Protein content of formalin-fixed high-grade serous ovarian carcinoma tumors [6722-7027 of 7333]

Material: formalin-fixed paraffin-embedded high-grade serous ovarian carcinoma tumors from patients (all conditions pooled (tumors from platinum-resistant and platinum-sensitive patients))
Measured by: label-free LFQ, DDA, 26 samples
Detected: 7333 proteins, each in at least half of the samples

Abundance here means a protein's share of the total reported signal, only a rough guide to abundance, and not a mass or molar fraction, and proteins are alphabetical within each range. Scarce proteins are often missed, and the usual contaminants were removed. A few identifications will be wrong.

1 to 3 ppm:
gene	protein id
ACSM3	Q53FZ2
ALDH3A1	P30838
ALKBH2	Q6NS38
ALKBH7	Q9BT30
ALPP	P05187
ANKIB1	Q9P2G1
ANKRD13D	Q6ZTN6
ANKRD16	Q6P6B7
ANXA8/ANXA8L1	P13928
ATP7A	Q04656
ATRIP	Q8WXE1
B4GALT5	O43286
BANP	Q8N9N5
BCL11A	Q9H165
BCL7A	Q4VC05
BICC1	Q9H694
BTK	Q06187
C18orf32	Q8TCD1
C2CD2L	O14523
C2orf69	Q8N8R5
C3orf38	Q5JPI3
CA8	P35219
CABIN1	Q9Y6J0
CASP9	P55211
CCDC85C	A6NKD9
CCNH	P51946
CD84	Q9UIB8
CDC20	Q12834
CDC34	P49427
CENPM	Q9NSP4
CEP97	Q8IW35
CHMP4C	Q96CF2
CKMT2	P17540
CKS1B	P61024
CNOT8	Q9UFF9
COL5A3	P25940
CRB2	Q5IJ48
CRYBG3	Q68DQ2
CSNK1G2	P78368
CTU1	Q7Z7A3
CYLD	Q9NQC7
DAAM1	Q9Y4D1
DCAF6	Q58WW2
DGKZ	Q13574
DTX3	Q8N9I9
DUS2	Q9NX74
E2F4	Q16254
ELOVL5	Q9NYP7
ERI1	Q8IV48
EZH2	Q15910
FAM234A	Q9H0X4
FBXO42	Q6P3S6
FBXO45	P0C2W1
FCHSD2	O94868
FIZ1	Q96SL8
FREM2	Q5SZK8
FRMD4A	Q9P2Q2
FSD1L	Q9BXM9
FZD1	Q9UP38
GINS1	Q14691
GPRIN3	Q6ZVF9
GPS2	Q13227
GRTP1	Q5TC63
GSPT2	Q8IYD1
GSTCD	Q8NEC7
H2BC1	Q96A08
HPDL	Q96IR7
HPS3	Q969F9
IFT172	Q9UG01
ITM2B	Q9Y287
KATNB1	Q9BVA0
KLF13	Q9Y2Y9
KLHL22	Q53GT1
KYAT1	Q16773
L3MBTL3	Q96JM7
LDLRAP1	Q5SW96
LILRB1	Q8NHL6
LONP2	Q86WA8
LPIN3	Q9BQK8
LRP10	Q7Z4F1
LY75	O60449
MALSU1	Q96EH3
MAP3K6	O95382
MAP4K1	Q92918
MASTL	Q96GX5
MAT1A	Q00266
MCUR1	Q96AQ8
MEF2A	Q02078
MIB1	Q86YT6
MKNK1	Q9BUB5
MSMO1	Q15800
MTMR2	Q13614
MTO1	Q9Y2Z2
NCAPH2	Q6IBW4
NDUFA4L2	Q9NRX3
NDUFAF8	A1L188
NECTIN3	Q9NQS3
NEK1	Q96PY6
NET1	Q7Z628
NINJ2	Q9NZG7
NME4	O00746
NMT2	O60551
NSUN6	Q8TEA1
NT5DC3	Q86UY8
OSBP2	Q969R2
PARP16	Q8N5Y8
PF4/PF4V1	P02776
PIK3AP1	Q6ZUJ8
PLCB1	Q9NQ66
PLEKHG2	Q9H7P9
PMM1	Q92871
PNPLA2	Q96AD5
POLA1	P09884
PPP3CC	P48454
PRKCB	P05771
PRSS23	O95084
PTPN14	Q15678
PTPRCAP	Q14761
QRSL1	Q9H0R6
RAD17	O75943
RASAL2	Q9UJF2
RGL2	O15211
RHBDF1	Q96CC6
RMND1	Q9NWS8
RP9	Q8TA86
RTN2	O75298
RUSC1	Q9BVN2
SAMD12	Q8N8I0
SESN2	P58004
SGTB	Q96EQ0
SLBP	Q14493
SLC17A5	Q9NRA2
SLC1A3	P43003
SLC35A2	P78381
SLC39A1	Q9NY26
SLC66A2	Q8N2U9
SNED1	Q8TER0
SNUPN	O95149
SNX33	Q8WV41
SOX5	P35711
SOX6	P35712
SPINDOC	Q9BUA3
SYTL1	Q8IYJ3
TAF5L	O75529
TASOR2	Q5VWN6
TBP/TBPL2	P20226
TCF7L2	Q9NQB0
TIPIN	Q9BVW5
TLK1	Q9UKI8
TM7SF3	Q9NS93
TMCC1	O94876
TMEM167A	Q8TBQ9
TNFAIP8L2	Q6P589
TNFSF10	P50591
TRMT13	Q9NUP7
TSC1	Q92574
TSPAN6	O43657
TUBGCP4	Q9UGJ1
TYMS	P04818
UBE2J2	Q8N2K1
UMAD1	C9J7I0
USP22	Q9UPT9
USP36	Q9P275
UXS1	Q8NBZ7
VANGL2	Q9ULK5
VSNL1	P62760
VTI1A	Q96AJ9
WDFY4	Q6ZS81
WDR24	Q96S15
WNT5B	Q9H1J7
WWTR1	Q9GZV5
ZSWIM8	A7E2V4

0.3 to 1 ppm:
gene	accession
ABL2	P42684
ACOX2	Q99424
ACTMAP	Q5BKX5
ADAP1	O75689
AK6	Q9Y3D8
ANKRD11	Q6UB99
APOBEC3B	Q9UH17
ARAP3	Q8WWN8
ARHGAP31	Q2M1Z3
ASF1A	Q9Y294
BHLHE41	Q9C0J9
BLOC1S6	Q9UL45
BNIP3	Q12983
BSPRY	Q5W0U4
C19orf12	Q9NSK7
CAV2	P51636
CBX6	O95503
CCDC174	Q6PII3
CCM2	Q9BSQ5
CCN1	O00622
CCNA2	P20248
CCP110	O43303
CD300A	Q9UGN4
CD5	P06127
CD53	P19397
CEACAM6	P40199
CECR2	Q9BXF3
CEL	P19835
CFHR5	Q9BXR6
CLN3	Q13286
CMIP	Q8IY22
DCAF16	Q9NXF7
DEGS1	O15121
ENTR1	Q96C92
ESPN	B1AK53
FAAH	O00519
FAM171A1	Q5VUB5
FAM76B	Q5HYJ3
FANCD2	Q9BXW9
FBXL6	Q8N531
FBXO38	Q6PIJ6
FCGR2B	P31994
FERRY3	Q9NQ89
FOXO1	Q12778
GAB1	Q13480
GATAD1	Q8WUU5
GPRC5A	Q8NFJ5
GPSM3	Q9Y4H4
GRPEL2	Q8TAA5
GUCY1A1	Q02108
HEMK2	Q9Y5N5
HERPUD1	Q15011
HSD11B2	P80365
IFI27	P40305
IGF2BP1	Q9NZI8
IGHV2-26	A0A0B4J1V2
IGKV1-27	A0A075B6S5
INPP5K	Q9BT40
ITPRIP	Q8IWB1
KANK1	Q14678
KANSL2	Q9H9L4
KIF18B	Q86Y91
KXD1	Q9BQD3
MAGED4	Q96JG8
MAU2	Q9Y6X3
MELTF	P08582
MGRN1	O60291
MIS12	Q9H081
MISP3	Q96FF7
MRNIP	Q6NTE8
MST1	P26927
MTURN	Q8N3F0
NAA40	Q86UY6
NAALADL2	Q58DX5
NDUFAF1	Q9Y375
NEFH	P12036
PABPC1L	Q4VXU2
PDZD8	Q8NEN9
PIGG	Q5H8A4
PLCB4	Q15147
PLPP3	O14495
POMGNT1	Q8WZA1
PRPF40B	Q6NWY9
PSD4	Q8NDX1
PTAR1	Q7Z6K3
PTS	Q03393
RAB3A	P20336
RAB3IL1	Q8TBN0
RAPGEF3	O95398
RBP5	P82980
RERE	Q9P2R6
RFXAP	O00287
RHBDD3	Q9Y3P4
RIN2	Q8WYP3
RLIG1	Q8N999
RMND5A	Q9H871
SASH3	O75995
SH3BP2	P78314
SIKE1	Q9BRV8
SLC30A6	Q6NXT4
SLC5A3	P53794
SMIM12	Q96EX1
SMYD3	Q9H7B4
SNAP25	P60880
SNX14	Q9Y5W7
SPRY4	Q9C004
STAP2	Q9UGK3
SUPT7L	O94864
SVEP1	Q4LDE5
TADA1	Q96BN2
TADA3	O75528
TBC1D8	O95759
TECPR2	O15040
TEFM	Q96QE5
TMEM160	Q9NX00
TMEM222	Q9H0R3
TMEM68	Q96MH6
TMOD2	Q9NZR1
TMPPE	Q6ZT21
TPCN1	Q9ULQ1
TRAF3IP3	Q9Y228
TRIM16	O95361
TTC28	Q96AY4
TTK	P33981
UPK3B	Q9BT76
USP6NL	Q92738
WDR41	Q9HAD4
WRAP53	Q9BUR4
ZFAND2B	Q8WV99
ZFP92	A6NM28
ZNF414	Q96IQ9
ZNF644	Q9H582
ZNF652/ZBTB47	Q9Y2D9
ZNF668	Q96K58